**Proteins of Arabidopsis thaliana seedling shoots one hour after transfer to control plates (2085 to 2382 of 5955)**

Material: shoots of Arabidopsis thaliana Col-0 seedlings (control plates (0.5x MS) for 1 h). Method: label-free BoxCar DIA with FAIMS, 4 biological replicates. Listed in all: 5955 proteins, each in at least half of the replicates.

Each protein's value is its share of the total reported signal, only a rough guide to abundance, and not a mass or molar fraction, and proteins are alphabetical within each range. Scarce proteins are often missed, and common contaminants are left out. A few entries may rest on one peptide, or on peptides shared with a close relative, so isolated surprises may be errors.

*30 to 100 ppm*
Id	Protein name
4CL1	4-coumarate--CoA ligase 1
4CLL7	4-coumarate--CoA ligase-like 7
AAO	L-ascorbate oxidase
ABCB25	ABC transporter B family member 25, mitochondrial
ABCC8	ABC transporter C family member 8
ABCE2	ABC transporter E family member 2
ABCF1	ABC transporter F family member 1
ABCG11	ABC transporter G family member 11
ADF2	Actin-depolymerizing factor 2
AGAL1	Alpha-galactosidase 1
AGT2	Alanine--glyoxylate aminotransferase 2 homolog 1, mitochondrial
ALEU	Thiol protease aleurain
ANN1	Annexin D1
AOX4	Ubiquinol oxidase 4, chloroplastic/chromoplastic
AP2M	AP-2 complex subunit mu
At1g02150	Pentatricopeptide repeat-containing protein At1g02150
AT1G04170	eukaryotic translation initiation factor 2 gamma subunit
AT1G06460.1	alpha-crystallin domain 32.1
At1g06510	forkhead-associated domain protein
At1g07990	SIT4 phosphatase-associated family protein
AT1G09500	NAD(P)-binding Rossmann-fold superfamily protein
At1g17620	Late embryogenesis abundant (LEA) hydroxyproline-rich glycoprotein family
At1g19110	inter-alpha-trypsin inhibitor heavy chain-like protein
At1g20540	Transducin/WD40 repeat-like superfamily protein
At1g26460	Pentatricopeptide repeat-containing protein At1g26460, mitochondrial
At1g27090	glycine-rich protein
At1g31730	AP-4 complex subunit epsilon
At1g33040	Nascent polypeptide-associated complex subunit alpha-like protein 5
AT1G35420	alpha/beta-Hydrolases superfamily protein
At1g36730	Probable eukaryotic translation initiation factor 5-1
At1g43860	sequence-specific DNA binding transcription factor
At1g49750	Leucine-rich repeat (LRR) family protein
At1g52600	Peptidase S24/S26A/S26B/S26C family protein
At1g58050	DExH-box ATP-dependent RNA helicase DExH4, chloroplastic
At1g60970/At4g08520	Coatomer subunit zeta-1
At1g63010	SPX domain-containing membrane protein At1g63010
At1g65230	transmembrane protein%2C putative (DUF2358)
AT1G65820	microsomal glutathione s-transferase
AT1G66520	formyltransferase
AT1G67350	NADH-ubiquinone oxidoreductase
At1g71480	Nuclear transport factor 2 (NTF2) family protein
At1g72550	Phenylalanine--tRNA ligase beta subunit, cytoplasmic
At1g73230	Nascent polypeptide-associated complex subunit beta
At1g75280	Isoflavone reductase homolog P3
At1g77122	At1g77122
At1g79010	NADH dehydrogenase [ubiquinone] iron-sulfur protein 8-A, mitochondrial
AT2G04039.1	DUF2996 family protein
AT2G07360	SH3 domain-containing protein
AT2G17240.1	arginine/serine-rich-like splicing factor
AT2G17442	Uncharacterized protein
At2g20020	CRS2-associated factor 1, chloroplastic
At2g24280	alpha/beta-Hydrolases superfamily protein
At2g29340	Tropinone reductase homolog At2g29340
AT2G30200.1	EMBRYO DEFECTIVE 3147
AT2G34250	SecY protein transport family protein
At2g35010	Thioredoxin O1, mitochondrial
At2g35450	catalytic/ hydrolase
At2g38000	chaperone protein dnaJ-like protein
AT3G02510	Regulator of chromosome condensation (RCC1) family protein
At3g03980	NADPH-dependent aldehyde reductase-like protein, chloroplastic
At3g04600	Tryptophan--tRNA ligase, cytoplasmic
AT3G04710	ankyrin repeat family protein
At3g07230	wound-responsive protein-like protein
AT3G07720.1	Galactose oxidase/kelch repeat superfamily protein
At3g09050	8-amino-7-oxononanoate synthase
At3g09210	plastid transcriptionally active 13
At3g12800	Peroxisomal 2,4-dienoyl-CoA reductase [(3E)-enoyl-CoA-producing]
At3g16670	Pollen Ole e 1 allergen and extensin family protein
At3g19740	P-loop containing nucleoside triphosphate hydrolases superfamily protein
At3g19900	AT3G19900 protein
At3g20680	plant/protein (DUF1995)
At3g46630	DCL protein (DUF3223)
AT3G47800.1	Galactose mutarotase-like superfamily protein
At3g50560	NAD(P)-binding Rossmann-fold superfamily protein
At3g51000	alpha/beta-Hydrolases superfamily protein
At3g62820	Plant invertase/pectin methylesterase inhibitor superfamily protein
At4g01130	GDSL esterase/lipase At4g01130
At4g02340	alpha/beta-Hydrolases superfamily protein
AT4G05400	copper ion binding protein
At4g12340	copper ion binding protein
At4g13500	transmembrane protein
AT4G15790	uveal autoantigen with coiled-coil/ankyrin
At4g18030	Probable methyltransferase PMT14
At4g27640	ARM repeat superfamily protein
At4g27720.1	Major facilitator superfamily protein
At4g32285	Probable clathrin assembly protein At4g32285
At4g34730	Probable ribosome-binding factor A, chloroplastic
AT5G03880.1	Thioredoxin family protein
At5g11680	classical AGP protein
At5g13030	selenoprotein O
At5g15680	ARM repeat superfamily protein
At5g16150	Plastidic glucose transporter 4
At5g19230	Uncharacterized GPI-anchored protein At5g19230
AT5G20060	alpha/beta-Hydrolases superfamily protein
AT5G20140	SOUL heme-binding family protein
AT5G22080	Chaperone DnaJ-domain superfamily protein
AT5G27390	tagatose-6-phosphate ketose/aldose isomerase%2C putative (Mog1/PsbP/DUF1795-like photosystem II reaction center PsbP family protein)
At5g35970	P-loop containing nucleoside triphosphate hydrolases superfamily protein
AT5G37360.1	LOW protein
AT5G38520	alpha/beta-Hydrolases superfamily protein
AT5G42760.1	Leucine carboxyl methyltransferase
At5g44320	Eukaryotic translation initiation factor 3 subunit 7 (eIF-3)
At5g48960	HAD-superfamily hydrolase%2C subfamily IG%2C 5'-nucleotidase
AT5G49900	Beta-glucosidase%2C GBA2 type family protein
At5g50100	Uncharacterized protein At5g50100, chloroplastic
At5g52840	Probable NADH dehydrogenase [ubiquinone] 1 alpha subcomplex subunit 5, mitochondrial
AT5G56240	hapless protein
At5g56410	Putative FBD-associated F-box protein At5g56410
At5g57345	transmembrane protein
AT5G60160.1	Zn-dependent exopeptidases superfamily protein
ATHX	Thioredoxin X, chloroplastic
ATJ3	Chaperone protein dnaJ 3
B''ALPHA	Serine/threonine protein phosphatase 2A regulatory subunit B''alpha
BCE2	Lipoamide acyltransferase component of branched-chain alpha-keto acid dehydrogenase complex, mitochondrial
BGAL2	Beta-galactosidase 2
BGAL8	Beta-galactosidase 8
BGLU26	Beta-glucosidase 26, peroxisomal
BGLU42	Beta-glucosidase 42
BGLU8	Beta-glucosidase 8
BIG3	Brefeldin A-inhibited guanine nucleotide-exchange protein 3
BOB1	Protein BOBBER 1
BPG2	GTP-binding protein BRASSINAZOLE INSENSITIVE PALE GREEN 2, chloroplastic
CAD5	Cinnamyl alcohol dehydrogenase 5
CAM7/CAM6	Calmodulin-7
CAND1	Cullin-associated NEDD8-dissociated protein 1
CAT1	Catalase-1
CBSX2	CBS domain-containing protein CBSX2, chloroplastic
CCB2	Protein COFACTOR ASSEMBLY OF COMPLEX C SUBUNIT B CCB2, chloroplastic
CCS	Copper chaperone for superoxide dismutase, chloroplastic/cytosolic
CCT2	T-complex protein 1 subunit beta
CDC73	Protein CDC73 homolog
CERK1	Chitin elicitor receptor kinase 1
CHI3	Probable chalcone--flavanone isomerase 3
CHMP1B	ESCRT-related protein CHMP1B
CLC-C	Chloride channel protein CLC-c
CLPR3	ATP-dependent Clp protease proteolytic subunit-related protein 3, chloroplastic
CML14	Probable calcium-binding protein CML14
COX5B-1	Cytochrome c oxidase subunit 5b-1, mitochondrial
CPN60B2	Chaperonin 60 subunit beta 2, chloroplastic
CRC	12S seed storage protein CRC
CSD2	Superoxide dismutase [Cu-Zn] 2, chloroplastic
CTPA1	Carboxyl-terminal-processing peptidase 1, chloroplastic
CYP21-4	Peptidyl-prolyl cis-trans isomerase CYP21-4
CYP84A1	Cytochrome P450 84A1
CYP98A3	Cytochrome P450 98A3
DBP	Remorin
DEK3	DEK domain-containing chromatin-associated protein 3
DOX1	Alpha-dioxygenase 1
DPE2	4-alpha-glucanotransferase DPE2
DRMH1	Dormancy-associated protein homolog 1
DRP2A	Dynamin-2A
ECR1	NEDD8-activating enzyme E1 catalytic subunit
EMB1467	NADH dehydrogenase [ubiquinone] iron-sulfur protein 1, mitochondrial
EMB2731	ER membrane protein complex subunit 8/9 homolog
ERD15	Protein EARLY RESPONSIVE TO DEHYDRATION 15
ERDJ2A	DnaJ protein ERDJ2A
EXPA11	Expansin-A11
FAAH	Fatty acid amide hydrolase
FAHD1	Oxaloacetate tautomerase FAHD1, mitochondrial
FC2	Ferrochelatase-2, chloroplastic
FER3	Ferritin-3, chloroplastic
FIP1	GEM-like protein 1
FKBP17-2	Peptidyl-prolyl cis-trans isomerase FKBP17-2, chloroplastic
FLN1	Fructokinase-like 1, chloroplastic
FSD2	Superoxide dismutase [Fe] 2, chloroplastic
FSD3	Superoxide dismutase [Fe] 3, chloroplastic
FTIP4	FT-interacting protein 4
FTSH1	ATP-dependent zinc metalloprotease FTSH 1, chloroplastic
GID8	Protein GID8 homolog
GPX5	Probable glutathione peroxidase 5
GRF12	14-3-3-like protein GF14 iota
GRXC4	Glutaredoxin-C4
HISN8	Histidinol dehydrogenase, chloroplastic
HMGS	Hydroxymethylglutaryl-CoA synthase
HPAT1	Hydroxyproline O-arabinosyltransferase 1
HPCA1	Leucine-rich repeat receptor protein kinase HPCA1
HSP70-8	Heat shock 70 kDa protein 8
HSP90-2	Heat shock protein 90-2
HXK1	Hexokinase-1
IAR4	Pyruvate dehydrogenase E1 component subunit alpha-2, mitochondrial
IGMT5	Indole glucosinolate O-methyltransferase 5
ILA	Protein ILITYHIA
IMDH2	3-isopropylmalate dehydrogenase 2, chloroplastic
INVE	Alkaline/neutral invertase E, chloroplastic
IPS2	Inositol-3-phosphate synthase isozyme 2
LAP3	Leucine aminopeptidase 3, chloroplastic
LAX1	Auxin transporter-like protein 1
LHCB2.1	Chlorophyll a-b binding protein 2.1, chloroplastic
LIL3.1	Light-harvesting complex-like protein 3 isotype 1, chloroplastic
LQY1	Protein disulfide-isomerase LQY1, chloroplastic
LRX3	Leucine-rich repeat extensin-like protein 3
MES3	Methylesterase 3
MIC60	MICOS complex subunit MIC60, mitochondrial
MKK5	Mitogen-activated protein kinase kinase 5
MLP329	MLP-like protein 329
MOB1B/MOB1A	MOB kinase activator-like 1B
MORF5/MORF6	Multiple organellar RNA editing factor 5, chloroplastic/mitochondrial
MRF1	MA3 DOMAIN-CONTAINING TRANSLATION REGULATORY FACTOR 1
MSBP1	Membrane steroid-binding protein 1
MSL1	Mechanosensitive ion channel protein 1, mitochondrial
ndhD	NAD(P)H-quinone oxidoreductase chain 4, chloroplastic
ndhF	NAD(P)H-quinone oxidoreductase subunit 5, chloroplastic
ndhK	NAD(P)H-quinone oxidoreductase subunit K, chloroplastic
ndhS	NAD(P)H-quinone oxidoreductase subunit S, chloroplastic
NRS/ER	Bifunctional dTDP-4-dehydrorhamnose 3,5-epimerase/dTDP-4-dehydrorhamnose reductase
NSP2	Thiohydroximate-O-sulfate sulfur/sulfate-lyase (nitrile-forming) NSP2
NSP5	Thiohydroximate-O-sulfate sulfur/sulfate-lyase (nitrile-forming) NSP5
NTR1	Thioredoxin reductase 1, mitochondrial
OEP21B	Outer envelope pore protein 21B, chloroplastic
OXA1L	Mitochondrial inner membrane protein OXA1-like
PAP11	Probable plastid-lipid-associated protein 11, chloroplastic
PAT1	Protein PAT1 homolog
PCK1	Phosphoenolpyruvate carboxykinase (ATP) 1
PCMP-E69	Pentatricopeptide repeat-containing protein At1g74600, chloroplastic
PDIL5-2	Protein disulfide-isomerase 5-2
PGLP2	Phosphoglycolate phosphatase 2
PHB4	Prohibitin-4, mitochondrial
PIP	Proline iminopeptidase
PIP1-1	Aquaporin PIP1-1
PMP22	Peroxisomal membrane protein PMP22
PNSB5	Photosynthetic NDH subunit of subcomplex B 5, chloroplastic
PPA2	Soluble inorganic pyrophosphatase 2
PPC4-2	Probable protein phosphatase 2C 21
PRS5	Ribose-phosphate pyrophosphokinase 5, chloroplastic
PSAE2	Photosystem I reaction center subunit IV B, chloroplastic
PTAC14	Protein PLASTID TRANSCRIPTIONALLY ACTIVE 14
PTC52	Protochlorophyllide-dependent translocon component 52, chloroplastic
PTI12	PTI1-like tyrosine-protein kinase 2
PUR5	Phosphoribosylformylglycinamidine cyclo-ligase, chloroplastic
PURA	Adenylosuccinate synthetase, chloroplastic
PYD3	Beta-ureidopropionase
RABD2A	Ras-related protein RABD2a
RAD23C	Ubiquitin receptor RAD23c
REC2	Protein REDUCED CHLOROPLAST COVERAGE 2
RFNR2	Ferredoxin--NADP reductase, root isozyme 2, chloroplastic
RH20/RH30	DEAD-box ATP-dependent RNA helicase 20
RH38	DEAD-box ATP-dependent RNA helicase 38
RHD3	Protein ROOT HAIR DEFECTIVE 3
RHIP1	RGS1-HXK1-interacting protein 1
RHM1	Trifunctional UDP-glucose 4,6-dehydratase/UDP-4-keto-6-deoxy-D-glucose 3,5-epimerase/UDP-4-keto-L-rhamnose-reductase RHM1
RHM2	Trifunctional UDP-glucose 4,6-dehydratase/UDP-4-keto-6-deoxy-D-glucose 3,5-epimerase/UDP-4-keto-L-rhamnose-reductase RHM2
RPL30B	Large ribosomal subunit protein eL30y
RPL31C	Large ribosomal subunit protein eL31x
RPL35AC	Large ribosomal subunit protein eL33y
RPL36A	Large ribosomal subunit protein eL36z
RPL7C	Large ribosomal subunit protein uL30x
RPN1B	26S proteasome non-ATPase regulatory subunit 2 homolog B
RPN2	Dolichyl-diphosphooligosaccharide--protein glycosyltransferase subunit 2
RPN3B	26S proteasome non-ATPase regulatory subunit 3 homolog B
rpoA	DNA-directed RNA polymerase subunit alpha
RPT4A	26S proteasome regulatory subunit 10B homolog A
RPT5B	26S proteasome regulatory subunit 6A homolog B
RTNLB4	Reticulon-like protein B4
RTNLB5	Reticulon-like protein B5
RUB1/RUB2	Ubiquitin-NEDD8-like protein RUB1
SAC7	Phosphoinositide phosphatase SAC7
SBTI1.1	Subtilisin-like protease SBT1.1
SCL30	Serine/arginine-rich SC35-like splicing factor SCL30
SCPL46	Serine carboxypeptidase-like 46
SCPL48	Serine carboxypeptidase-like 48
SEC221	25.3 kDa vesicle transport protein SEC22-1
SEC23F	Protein transport protein SEC23 F
SEC24B	Protein transport protein SEC24 B
SEC5A	Exocyst complex component SEC5A
SEC6	Exocyst complex component SEC6
SMD3B	Small nuclear ribonucleoprotein SmD3b
SNAT2	GCN5-related N-acetyltransferase 1, chloroplastic
SOBIR1	Leucine-rich repeat receptor-like serine/threonine/tyrosine-protein kinase SOBIR1
SPP	Stromal processing peptidase, chloroplastic
SPPA	Serine protease SPPA, chloroplastic
SR1IP1	BTB/POZ domain-containing protein SR1IP1
SRP14	Signal recognition particle 14 kDa protein
SS3	Starch synthase 3, chloroplastic/amyloplastic
STY46	Serine/threonine-protein kinase STY46
SUFE1	SufE-like protein 1, chloroplastic/mitochondrial
TBL37	Protein trichome birefringence-like 37
TFCB	Tubulin-folding cofactor B
TGD3	Protein TRIGALACTOSYLDIACYLGLYCEROL 3, chloroplastic
THA2	Probable low-specificity L-threonine aldolase 2
THIC	Phosphomethylpyrimidine synthase, chloroplastic
TIF3K1	Eukaryotic translation initiation factor 3 subunit K
TIM23-2	Mitochondrial import inner membrane translocase subunit TIM23-2
TIM50	Mitochondrial import inner membrane translocase subunit TIM50
TIP41L	TIP41-like protein
TPS9	Probable alpha,alpha-trehalose-phosphate synthase [UDP-forming] 9
TRPA1	Tryptophan synthase alpha chain
TSN1	Ribonuclease TUDOR 1
UCRQ-1/UCRQ-2	Cytochrome b-c1 complex subunit 8-1, mitochondrial
UGT72B3	UDP-glycosyltransferase 72B3
UGT74C1	UDP-glycosyltransferase 74C1
UGT74F2	UDP-glycosyltransferase 74F2
UGT75D1	UDP-glycosyltransferase 75D1
VDAC4	Mitochondrial outer membrane protein porin 4
VPS2.1	Vacuolar protein sorting-associated protein 2 homolog 1
VPS26B	Vacuolar protein sorting-associated protein 26B
VPS52	Vacuolar protein sorting-associated protein 52 A
WCRKC2	Thioredoxin-like 3-2, chloroplastic
Y3IP1	Ycf3-interacting protein 1, chloroplastic